**A1i3 (Alpha-1-inhibitor 3) in Rattus norvegicus**

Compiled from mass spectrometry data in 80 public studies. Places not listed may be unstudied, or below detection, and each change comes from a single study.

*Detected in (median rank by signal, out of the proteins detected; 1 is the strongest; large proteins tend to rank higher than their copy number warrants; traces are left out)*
blood plasma: #4 of 650 (2 studies, 2 to 6)
blood serum: #6 of 660 (2 studies, 3 to 8)
neurointermediate lobe of pituitary: #23 of 7000 (1 study)
lung: #41 of 5100 (3 studies, 20 to 130)
right atrium: #53 of 5700 (1 study)
left atrium: #57 of 5600 (1 study)
prostate: #84 of 3900 (1 study)
cerebrospinal fluid: #30 of 480 (1 study)
bronchoalveolar lavage fluid: #31 of 470 (1 study)
submandibular gland: #98 of 4700 (1 study)
colon: #66 of 1800 (1 study)
right ventricle: #88 of 3200 (2 studies, 54 to 120)
visual cortex: #71 of 1900 (1 study)
left ventricle: #130 of 5400 (1 study)
skin: #49 of 780 (1 study)
cochlea: #90 of 2000 (1 study)
heart left ventricle: #130 of 3000 (6 studies, 23 to 450)
periodontal ligament: #35 of 190 (1 study)
heart: #120 of 2100 (11 studies, middle half 64 to 190)
spleen: #140 of 2600 (1 study)
liver: #180 of 3000 (12 studies, middle half 120 to 380)
testis: #190 of 3100 (3 studies, 46 to 1300)
heart primordium: #360 of 7200 (1 study)
biotube graft: #180 of 1600 (1 study)
urine: #200 of 1900 (1 study)
gastrocnemius muscle: #110 of 400 (1 study)
medial prefrontal cortex: #360 of 4500 (1 study)
hippocampus: #370 of 4200 (6 studies, 310 to 1900)
medial amygdala: #430 of 4500 (1 study)
primitive heart tube: #650 of 7100 (1 study)
trigeminal ganglion: #540 of 4800 (1 study)
skeletal muscle: #400 of 2600 (2 studies, 160 to 640)
spinal cord: #620 of 6200 (3 studies, 560 to 1500)
kidney: #580 of 5100 (5 studies, 180 to 920)
cerebellum molecular layer: #580 of 5100 (1 study)
lateral septum: #560 of 3800 (1 study)
cerebellar white matter: #640 of 4900 (1 study)
plantaris muscle: #310 of 1100 (1 study)
brain: #550 of 3300 (7 studies, 330 to 3300)
tibialis anterior muscle: #290 of 640 (1 study)
bone marrow mesenchymal stromal cells: #1000 of 7300 (1 study)
primary hepatocytes: #590 of 2200 (1 study)
heart ventricle: #630 of 2100 (1 study)
nucleus accumbens: #1500 of 5900 (2 studies, 580 to 2300)
frontal cortex: #1700 of 5800 (2 studies, 340 to 3000)
PC12 cells: #1600 of 3900 (1 study)
glomerulus: #2400 of 6200 (1 study)
thymus: #2300 of 3800 (1 study)
cardiomyocytes: #2800 of 5500 (1 study)

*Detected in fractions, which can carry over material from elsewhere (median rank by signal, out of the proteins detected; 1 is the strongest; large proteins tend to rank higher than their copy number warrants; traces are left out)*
urine, extracellular vesicles: #15 of 410 (1 study)
primary hepatocytes, culture medium: #24 of 720 (1 study)
blood plasma, depleted of abundant proteins: #18 of 270 (3 studies, 1 to 20)
right ventricle, mitochondria: #68 of 2500 (1 study)
liver, microsomes: #320 of 5400 (1 study)
frontal cortex, synaptosomes: #970 of 6700 (1 study)

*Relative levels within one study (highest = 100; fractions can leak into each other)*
heart 100, lung 54, liver 33, testis 33, down to brain 6
lung 100, skeletal muscle 20, kidney 16, testis 8
liver 100, testis 90, kidney 61, brain 32

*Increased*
neonatal estradiol benzoate only vs control, at postnatal day 145 [blood plasma of adult Sprague Dawley rats depleted of abundant proteins, collected at postnatal day 145]: 1.5-fold (n=4)
4 h after 13.5 min ischemia-reperfusion vs early time point, without preconditioning [left ventricular myocardium of adult male Sprague-Dawley rats]: 2.2-fold (n=8)
Rbm20 knockout vs wild type [ventricular heart tissue of 3-week-old rats]: 3.7-fold (n=8)
pregnancy (day 18 of gestation) vs non-pregnant [liver of adult female Wistar rats]: 1.6-fold (n=7)
3 h after oleic acid vs before treatment [lung tissue of rats]: 4.1-fold (n=3)
6 h after oleic acid vs before treatment [lung tissue of rats]: 3.4-fold (n=3)
24 h after oleic acid vs before treatment [lung tissue of rats]: 2.4-fold (n=3)

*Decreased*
Walker 256 tumour-bearing vs healthy control, both sedentary [blood serum of adult rats]: 1.7-fold (n=5)
15 days vs day of myocardial infarction, untreated [heart tissue of rats]: 1.8-fold (n=3)
supravalvar aortic stenosis vs sham control, both sedentary [left ventricle myocardium of adult Wistar rats]: 2.6-fold (n=10)

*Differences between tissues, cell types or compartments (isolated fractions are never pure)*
brain vs liver [Rattus norvegicus]: 3.7-fold lower (n=3)
defect callus with scaffold vs contralateral bone, non-diabetic rats, 21 days [femoral bone tissue of rats]: 1.6-fold higher (n=4)
kidney vs lung [Rattus norvegicus]: 2.5-fold lower (n=8, technical repeats)
kidney vs liver [Rattus norvegicus]: 1.7-fold lower (n=3)
tubules vs glomeruli, after ex vivo perifusion [Rattus norvegicus]: 14-fold lower (n=3)
liver vs brain [Rattus norvegicus]: 5.6-fold higher (n=8, technical repeats)
lung vs kidney [Rattus norvegicus]: 5.9-fold higher (n=4)
skeletal muscle vs heart [Rattus norvegicus]: 3.1-fold lower (n=8, technical repeats)
testis vs kidney [Rattus norvegicus]: 1.9-fold lower (n=4)